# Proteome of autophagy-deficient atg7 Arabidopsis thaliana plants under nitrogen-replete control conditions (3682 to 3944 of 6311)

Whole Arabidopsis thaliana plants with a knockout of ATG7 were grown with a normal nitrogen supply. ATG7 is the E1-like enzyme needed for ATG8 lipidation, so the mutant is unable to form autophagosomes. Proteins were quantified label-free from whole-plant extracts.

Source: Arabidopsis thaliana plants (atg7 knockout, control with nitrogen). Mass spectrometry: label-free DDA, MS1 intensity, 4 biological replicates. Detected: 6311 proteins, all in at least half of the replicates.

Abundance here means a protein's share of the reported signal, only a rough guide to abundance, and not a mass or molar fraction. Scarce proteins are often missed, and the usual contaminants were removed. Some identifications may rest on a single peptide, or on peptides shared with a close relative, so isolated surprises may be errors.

3682. At2g29670 (Uncharacterized protein At2g29670): 8 ppm
3683. TRX2 (Thioredoxin H2): 8 ppm
3684. GAPCP2 (Glyceraldehyde-3-phosphate dehydrogenase GAPCP2, chloroplastic): 8 ppm
3685. COAD (Phosphopantetheine adenylyltransferase): 8 ppm
3686. At3g07670 (Rubisco methyltransferase family protein): 8 ppm
3687. UKL3 (Uridine kinase-like protein 3): 8 ppm
3688. At1g65150 (T23K8.6): 8 ppm
3689. NLP2 (Deaminated glutathione amidase, chloroplastic/cytosolic): 8 ppm
3690. At3g26410 (tRNA modification 11): 8 ppm
3691. KIN11 (SNF1-related protein kinase catalytic subunit alpha KIN11): 8 ppm
3692. TTM3 (Triphosphate tunnel metalloenzyme 3): 8 ppm
3693. NUDT23 (Nudix hydrolase 23, chloroplastic): 7.9 ppm
3694. NUDT15 (Nudix hydrolase 15, mitochondrial): 7.9 ppm
3695. At2g16460 (Uncharacterized protein): 7.9 ppm
3696. RBP47B' (Polyadenylate-binding protein RBP47B'): 7.9 ppm
3697. DRMH1 (Dormancy-associated protein homolog 1): 7.9 ppm
3698. At3g03570 ((thale cress) hypothetical protein): 7.9 ppm
3699. ELP1 (Elongator complex protein 1): 7.9 ppm
3700. DWF5 (7-dehydrocholesterol reductase): 7.9 ppm
3701. PDC1 (Pyruvate decarboxylase 1): 7.9 ppm
3702. At5g67290 (Uncharacterized protein At5g67290): 7.9 ppm
3703. At5g03660 (Uncharacterized protein): 7.9 ppm
3704. VTC4 (Inositol-phosphate phosphatase): 7.9 ppm
3705. At5g49980 (Transport inhibitor response 1-like protein): 7.9 ppm
3706. At1g53645 (Uncharacterized protein At1g53645): 7.9 ppm
3707. AHP3 (Histidine-containing phosphotransfer protein 3): 7.9 ppm
3708. At3g54130 (Ataxin-3 homolog): 7.9 ppm
3709. RH20 (DEAD-box ATP-dependent RNA helicase 20): 7.9 ppm
3710. GPT1 (Glucose-6-phosphate/phosphate translocator 1, chloroplastic): 7.8 ppm
3711. At5g46070 (GUANYLATE-BINDING PROTEIN-LIKE 3): 7.8 ppm
3712. At2g43780 (At2g43780/F18O19.11): 7.8 ppm
3713. At4g08320 (tetratricopeptide repeat 8): 7.8 ppm
3714. AT3G15690.2 (biotin/lipoyl attachment domain containing 3, BCCP-Like Protein 2): 7.8 ppm
3715. SDC (Serine decarboxylase): 7.8 ppm
3716. CYP71 (Peptidyl-prolyl cis-trans isomerase CYP71): 7.8 ppm
3717. At3g19340 (Aminopeptidase (DUF3754)): 7.8 ppm
3718. AT4G14420.1: 7.8 ppm
3719. TOM5 (Mitochondrial import receptor subunit TOM5 homolog): 7.8 ppm
3720. ASG2 (Protein ALTERED SEED GERMINATION 2): 7.8 ppm
3721. HEI10 (E3 ubiquitin-protein ligase CCNB1IP1 homolog): 7.8 ppm
3722. At5g02940 (Putative ion channel POLLUX-like 1): 7.7 ppm
3723. At3g15590 (Pentatricopeptide repeat-containing protein At3g15590, mitochondrial): 7.7 ppm
3724. HEN2 (DExH-box ATP-dependent RNA helicase DExH10): 7.7 ppm
3725. RAF24 (RAF-like serine/threonine-protein kinase 24): 7.7 ppm
3726. AT1G51400.1: 7.7 ppm
3727. LPR2 (Multicopper oxidase LPR2): 7.7 ppm
3728. TIM17-2 (Mitochondrial import inner membrane translocase subunit TIM17-2): 7.7 ppm
3729. ALF4 (Aberrant root formation protein 4): 7.7 ppm
3730. At1g20540 (Transducin/WD40 repeat-like superfamily protein): 7.7 ppm
3731. At1g13690 ((thale cress) hypothetical protein): 7.7 ppm
3732. VAMP721 (Vesicle-associated membrane protein 721): 7.7 ppm
3733. FTSZ2-2 (Cell division protein FtsZ homolog 2-2, chloroplastic): 7.7 ppm
3734. TPS08 (Terpenoid synthase 8): 7.7 ppm
3735. At5g15980 (Small ribosomal subunit protein mS81 (rPPR8)): 7.6 ppm
3736. NRPB1 (DNA-directed RNA polymerase II subunit RPB1): 7.6 ppm
3737. CYTB5-B (Cytochrome b5 isoform B): 7.6 ppm
3738. AT3G11070.1: 7.6 ppm
3739. RABA2D (Ras-related protein RABA2d): 7.6 ppm
3740. ICP55 (Intermediate cleaving peptidase 55, mitochondrial): 7.6 ppm
3741. MES15 (Putative methylesterase 15, chloroplastic): 7.6 ppm
3742. ADT1 (Arogenate dehydratase/prephenate dehydratase 1, chloroplastic): 7.6 ppm
3743. GGH3 (Probable gamma-glutamyl hydrolase 3): 7.6 ppm
3744. U1A (U1 small nuclear ribonucleoprotein A): 7.6 ppm
3745. At1g69340 ((thale cress) hypothetical protein): 7.6 ppm
3746. At2g26730 (Probable inactive receptor kinase At2g26730): 7.6 ppm
3747. IQM1 (IQ domain-containing protein IQM1): 7.5 ppm
3748. ACA10 (Calcium-transporting ATPase 10, plasma membrane-type): 7.5 ppm
3749. PEX22 (Peroxisome biogenesis protein 22): 7.5 ppm
3750. PCN (WD repeat-containing protein PCN): 7.5 ppm
3751. At3g18760 (Translation elongation factor EF1B/ribosomal protein S6 family protein): 7.5 ppm
3752. LIL3.1 (Light-harvesting complex-like protein 3 isotype 1, chloroplastic): 7.5 ppm
3753. MSD2 (Superoxide dismutase [Mn] 2, mitochondrial): 7.5 ppm
3754. KCS19 (3-ketoacyl-CoA synthase 19): 7.4 ppm
3755. RRP41L (Exosome complex component RRP41-like): 7.4 ppm
3756. LSM8 (Sm-like protein LSM8): 7.4 ppm
3757. ABCG32 (ABC transporter G family member 32): 7.4 ppm
3758. COG3 (Conserved oligomeric Golgi complex subunit 3): 7.4 ppm
3759. CDC5 (Cell division cycle 5-like protein): 7.4 ppm
3760. COG6 (Conserved oligomeric Golgi complex subunit 6): 7.4 ppm
3761. YSL4 (Probable metal-nicotianamine transporter YSL4): 7.4 ppm
3762. At5g53070 (Large ribosomal subunit protein bL9c): 7.4 ppm
3763. DEGP9 (Protease Do-like 9): 7.4 ppm
3764. PP16-2 (16 kDa phloem protein 2): 7.4 ppm
3765. At2g38180 (GDSL esterase/lipase At2g38180): 7.4 ppm
3766. XYN5 (Endo-1,4-beta-xylanase 5): 7.4 ppm
3767. CRR41 (Protein CHLORORESPIRATORY REDUCTION 41, chloroplastic): 7.4 ppm
3768. UGT87A1 (UDP-glycosyltransferase 87A1): 7.4 ppm
3769. CYP18-1 (Peptidyl-prolyl cis-trans isomerase CYP18-1): 7.4 ppm
3770. AGL27 (Agamous-like MADS-box protein AGL27): 7.4 ppm
3771. DAD1 (Dolichyl-diphosphooligosaccharide--protein glycosyltransferase subunit DAD1): 7.3 ppm
3772. SAE1A (SUMO-activating enzyme subunit 1A): 7.3 ppm
3773. Mge1 (GrpE protein homolog 1, mitochondrial): 7.3 ppm
3774. At4g38930 (Ubiquitin fusion degradation UFD1 family protein): 7.3 ppm
3775. P58IPK (DnaJ protein P58IPK homolog): 7.3 ppm
3776. At5g45720 (Protein STICHEL-like 4): 7.3 ppm
3777. AT5G57860.2: 7.3 ppm
3778. UGT76C5 (UDP-glycosyltransferase 76C5): 7.3 ppm
3779. APR2 (5'-adenylylsulfate reductase 2, chloroplastic): 7.3 ppm
3780. HCF173 (Protein HIGH CHLOROPHYLL FLUORESCENCE PHENOTYPE 173, chloroplastic): 7.3 ppm
3781. At5g19050 (Uncharacterized protein): 7.3 ppm
3782. LTPG1 (Non-specific lipid transfer protein GPI-anchored 1): 7.3 ppm
3783. AL6 (PHD finger protein ALFIN-LIKE 6): 7.3 ppm, seen in 3 of 4
3784. At1g04340 ((thale cress) hypothetical protein): 7.3 ppm
3785. AKR4C9 (NADPH-dependent aldo-keto reductase, chloroplastic): 7.3 ppm
3786. TRI (Tropinone reductase homolog At2g29330): 7.2 ppm
3787. ACP2 (Acyl carrier protein 2, chloroplastic): 7.2 ppm
3788. APS3 (ATP-sulfurylase 3, chloroplastic): 7.2 ppm
3789. At1g33680 (KH domain-containing protein): 7.2 ppm
3790. UGE5 (UDP-glucose 4-epimerase 5): 7.2 ppm
3791. At5g18550 (Zinc finger CCCH domain-containing protein 58): 7.2 ppm
3792. CYP97C1 (Carotene epsilon-monooxygenase, chloroplastic): 7.2 ppm
3793. At4g11860 (Uncharacterized protein AT4g11860): 7.2 ppm
3794. LIP5 (Protein HOMOLOG OF MAMMALIAN LYST-INTERACTING PROTEIN 5): 7.2 ppm
3795. ILL1 (IAA-amino acid hydrolase ILR1-like 1): 7.2 ppm
3796. DUT (Deoxyuridine 5'-triphosphate nucleotidohydrolase): 7.2 ppm
3797. At1g03210 (Uncharacterized protein): 7.1 ppm
3798. RPT6B (26S proteasome regulatory subunit 8 homolog B): 7.1 ppm
3799. UGT76E9 (UDP-glycosyltransferase 76E9): 7.1 ppm
3800. AT2S4 (2S seed storage protein 4): 7.1 ppm
3801. OPR2 (12-oxophytodienoate reductase 2): 7.1 ppm
3802. MFP1 (MAR-binding filament-like protein 1): 7.1 ppm
3803. PUB13 (U-box domain-containing protein 13): 7.1 ppm
3804. PDX2 (Probable pyridoxal 5'-phosphate synthase subunit PDX2): 7.1 ppm
3805. RPL3B (Large ribosomal subunit protein uL3m): 7.1 ppm
3806. NUDT26 (Nudix hydrolase 26, chloroplastic): 7.1 ppm
3807. AK2 (Aspartokinase 2, chloroplastic): 7.1 ppm
3808. AAO3 (Abscisic-aldehyde oxidase): 7.1 ppm
3809. CATHB2 (Cathepsin B-like protease 2): 7.1 ppm
3810. At1g47840 (Hexokinase-like 1 protein): 7.1 ppm
3811. RFC3 (Protein REGULATOR OF FATTY ACID COMPOSITION 3, chloroplastic): 7.1 ppm
3812. At1g75680 (Endoglucanase 10): 7.1 ppm
3813. NUDT25 (Nudix hydrolase 25): 7 ppm
3814. At2g41490 (UDP-glcnac-adolichol phosphate glcnac-1-p-transferase): 7 ppm
3815. At2g44790 (Uclacyanin-2): 7 ppm
3816. AT1G70200.1 (HIGH PHOTOSYNTHETIC EFFICIENCY 1): 7 ppm
3817. AT5G17910.3: 7 ppm
3818. PNM1 (Small ribosomal subunit protein mL104 (rPPR9)): 7 ppm
3819. PES1 (Phytyl ester synthase 1, chloroplastic): 7 ppm
3820. At3g07570 (Cytochrome b561 and DOMON domain-containing protein At3g07570): 7 ppm
3821. DPMS1 (Dolichol-phosphate mannosyltransferase subunit 1): 7 ppm
3822. C50 (Chaperone protein dnaJ 50): 7 ppm
3823. PEX5 (Peroxisome biogenesis protein 5): 7 ppm
3824. PDK ([Pyruvate dehydrogenase (acetyl-transferring)] kinase, mitochondrial): 7 ppm
3825. At2g26210 (Uncharacterized protein At2g26210): 6.9 ppm
3826. At4g09012 (Mitochondrial ribosomal protein L27): 6.9 ppm
3827. RPP7 (Protein RECOGNITION OF PERONOSPORA PARASITICA 7): 6.9 ppm
3828. At4g15955 (Alpha/beta-Hydrolases superfamily protein): 6.9 ppm
3829. THIC (Phosphomethylpyrimidine synthase, chloroplastic): 6.9 ppm
3830. UGT71D1 (UDP-glycosyltransferase 71D1): 6.9 ppm
3831. ATJ2 (Chaperone protein dnaJ 2): 6.9 ppm
3832. TL20.3 (Thylakoid lumenal protein TL20.3, chloroplastic): 6.9 ppm
3833. SEC10a (Exocyst complex component SEC10a): 6.9 ppm
3834. GSTU25 (Glutathione S-transferase U25): 6.9 ppm
3835. FMOGS-OX1 (Flavin-containing monooxygenase FMO GS-OX1): 6.9 ppm
3836. At2g15320 (Leucine-rich repeat (LRR) family protein): 6.9 ppm
3837. At4g06599 (Ubiquitin-like domain-containing CTD phosphatase): 6.9 ppm
3838. SRK2A (Serine/threonine-protein kinase SRK2A): 6.9 ppm
3839. AT4G22720.1: 6.9 ppm
3840. At1g49750 (At1g49750): 6.9 ppm
3841. At3g50370 (Uncharacterized protein): 6.8 ppm
3842. U2AF65A (Splicing factor U2af large subunit A): 6.8 ppm
3843. AT4G21445.1 (CHLORORESPIRATORY REDUCTION 9): 6.8 ppm
3844. AOP3 (2-oxoglutarate-dependent dioxygenase AOP3): 6.8 ppm
3845. AT1G09850.1 (xylem bark cysteine peptidase 3): 6.8 ppm
3846. PP2A2 (Serine/threonine-protein phosphatase PP2A-2 catalytic subunit): 6.8 ppm
3847. SRK2C (Serine/threonine-protein kinase SRK2C): 6.8 ppm
3848. At5g48220 (indole-3-glycerol-phosphate synthase): 6.8 ppm
3849. At5g48335 (At5g48335): 6.8 ppm
3850. RRP5 (rRNA biogenesis protein RRP5): 6.8 ppm
3851. At4g31140 (Glucan endo-1,3-beta-glucosidase 5): 6.8 ppm
3852. At5g58090 (Glucan endo-1,3-beta-glucosidase 6): 6.8 ppm
3853. At5g23890 (AT5G23890 protein): 6.7 ppm
3854. At2g24395 (Uncharacterized protein): 6.7 ppm
3855. At2g41950 (At2g41950/T6D20.26): 6.7 ppm
3856. At1g28400 (F3M18.16): 6.7 ppm
3857. AT3G23760.1 (Transferring glycosyl group transferase): 6.7 ppm
3858. XI-H (Myosin-14): 6.7 ppm
3859. At3g46220 (E3 UFM1-protein ligase 1 homolog): 6.7 ppm
3860. At1g02475 (Polyketide cyclase/dehydrase and lipid transport superfamily protein): 6.7 ppm
3861. At4g08960 (Serine/threonine-protein phosphatase 2A activator): 6.7 ppm
3862. At1g10310 (NADPH-dependent pterin aldehyde reductase): 6.7 ppm
3863. CRWN1 (Protein CROWDED NUCLEI 1): 6.7 ppm
3864. At5g64830 (Programmed cell death protein 2 C-terminal domain-containing protein): 6.7 ppm
3865. At4g38890 (tRNA-dihydrouridine(47) synthase [NAD(P)(+)]-like): 6.7 ppm
3866. LAC7 (Laccase-7): 6.7 ppm
3867. At4g31460 (Large ribosomal subunit protein bL28m): 6.7 ppm
3868. VPS32.1 (Vacuolar protein sorting-associated protein 32 homolog 1): 6.7 ppm
3869. CPSF100 (Cleavage and polyadenylation specificity factor subunit 2): 6.7 ppm
3870. APUM24 (Pumilio homolog 24): 6.7 ppm
3871. ACA2 (Calcium-transporting ATPase 2, plasma membrane-type): 6.6 ppm
3872. ERDJ3B (DnaJ protein ERDJ3B): 6.6 ppm
3873. At4g18970 (GDSL esterase/lipase At4g18970): 6.6 ppm
3874. At5g49555 (Pyridine nucleotide-disulfide oxidoreductase domain-containing protein 2): 6.6 ppm
3875. CML42 (Calcium-binding protein CML42): 6.6 ppm
3876. ACA11 (Putative calcium-transporting ATPase 11, plasma membrane-type): 6.6 ppm
3877. HXK2 (Hexokinase-2): 6.6 ppm
3878. IPK2a (Inositol polyphosphate multikinase alpha): 6.6 ppm
3879. At4g12790 (GPN-loop GTPase 3): 6.6 ppm
3880. AT5G64670.1: 6.6 ppm
3881. PUX4 (Plant UBX domain-containing protein 4): 6.6 ppm
3882. UGT89A2 (UDP-glycosyltransferase 89A2): 6.6 ppm
3883. RAR1 (Cysteine and histidine-rich domain-containing protein RAR1): 6.6 ppm
3884. At4g03140 (Putative alcohol dehydrogenase): 6.5 ppm
3885. UGT79B8 (UDP-glycosyltransferase 79B8): 6.5 ppm
3886. At4g37660 (AT4g37660/F19F18_150): 6.5 ppm
3887. At1g03250 (R3H domain protein): 6.5 ppm
3888. PAM71-HL (Protein PAM71-homolog, chloroplastic): 6.5 ppm
3889. URE (Urease): 6.5 ppm
3890. RANGAP2 (RAN GTPase-activating protein 2): 6.5 ppm
3891. PDR2 (Probable manganese-transporting ATPase PDR2): 6.5 ppm
3892. At3g45310 (Thiol protease aleurain-like): 6.5 ppm
3893. GSTU9 (Glutathione S-transferase U9): 6.5 ppm
3894. IREH1 (Probable serine/threonine protein kinase IREH1): 6.5 ppm
3895. At2g32170 (Uncharacterized protein At2g32170): 6.5 ppm
3896. At5g01710 (Methyltransferase): 6.5 ppm, seen in 3 of 4
3897. At3g52920 (Uncharacterized protein At3g52920): 6.5 ppm
3898. CALS10 (Callose synthase 10): 6.5 ppm
3899. PGR3 (Pentatricopeptide repeat-containing protein At4g31850, chloroplastic): 6.4 ppm
3900. DEGP8 (Protease Do-like 8, chloroplastic): 6.4 ppm
3901. GEBPL (GLABROUS1 enhancer-binding protein-like): 6.4 ppm
3902. UBA2C (UBP1-associated protein 2C): 6.4 ppm
3903. RPL26B (Large ribosomal subunit protein uL24y): 6.4 ppm
3904. AT4G35490.2 (mitochondrial ribosomal protein L11): 6.4 ppm
3905. PDE338 (Protein PIGMENT DEFECTIVE 338, chloroplastic): 6.4 ppm
3906. At4g37190 (Protein misato homolog 1): 6.4 ppm
3907. At3g27180 (At3g27180): 6.4 ppm
3908. At4g32605 (AT4G32605 protein): 6.4 ppm
3909. At2g07725 (Large ribosomal subunit protein uL5m): 6.4 ppm
3910. CER26 (Protein ECERIFERUM 26): 6.4 ppm
3911. At2g25670 ((thale cress) hypothetical protein): 6.4 ppm
3912. At5g24840 (tRNA (guanine-N(7)-)-methyltransferase): 6.4 ppm
3913. At1g48440 (Endoplasmic reticulum transmembrane protein): 6.4 ppm
3914. At1g03290 (ELKS/Rab6-interacting/CAST family protein): 6.4 ppm
3915. At3g07810 (Putative RNA-binding protein): 6.4 ppm
3916. At3g17900 (TRAPP-interacting plant protein): 6.3 ppm
3917. At4g21660 (Spliceosome associated protein-like): 6.3 ppm
3918. At3g62790 (NADH dehydrogenase [ubiquinone] iron-sulfur protein 5-B): 6.3 ppm
3919. XTH8 (Probable xyloglucan endotransglucosylase/hydrolase protein 8): 6.3 ppm
3920. WIN2 (Probable protein phosphatase 2C 59): 6.3 ppm
3921. At1g65030 (At1g65030): 6.3 ppm
3922. RH51 (DEAD-box ATP-dependent RNA helicase 51): 6.3 ppm
3923. ARD2 (Acireductone dioxygenase 2): 6.3 ppm
3924. AT3G18035.1: 6.3 ppm
3925. CAT9 (Cationic amino acid transporter 9, chloroplastic): 6.3 ppm
3926. At5g07870 (HXXXD-type acyl-transferase family protein): 6.3 ppm
3927. ACER (Alkaline ceramidase): 6.3 ppm
3928. At2g18850 (Uncharacterized protein At2g18850): 6.2 ppm
3929. At4g25680 (PPPDE domain-containing protein): 6.2 ppm
3930. G6PD3 (Glucose-6-phosphate 1-dehydrogenase 3, chloroplastic): 6.2 ppm
3931. CPK21 (Calcium-dependent protein kinase 21): 6.2 ppm
3932. CID6 (Polyadenylate-binding protein-interacting protein 6): 6.2 ppm
3933. HP30-2 (Chloroplastic import inner membrane translocase subunit HP30-2): 6.2 ppm
3934. CID4 (Polyadenylate-binding protein-interacting protein 4): 6.2 ppm
3935. GPX3 (Probable glutathione peroxidase 3, mitochondrial): 6.2 ppm
3936. ALY1 (THO complex subunit 4A): 6.2 ppm
3937. NAR1 (Protein NAR1): 6.2 ppm
3938. PERK1 (Proline-rich receptor-like protein kinase PERK1): 6.2 ppm
3939. TMN11 (Transmembrane 9 superfamily member 11): 6.2 ppm
3940. RLP50 (Receptor-like protein 50): 6.2 ppm
3941. UBP4 (Ubiquitin carboxyl-terminal hydrolase 4): 6.2 ppm
3942. GLL22 (GDSL esterase/lipase 22): 6.2 ppm
3943. At3g62580 (Late embryogenesis abundant protein (LEA) family protein): 6.2 ppm
3944. EXO70B2 (Exocyst complex component EXO70B2): 6.1 ppm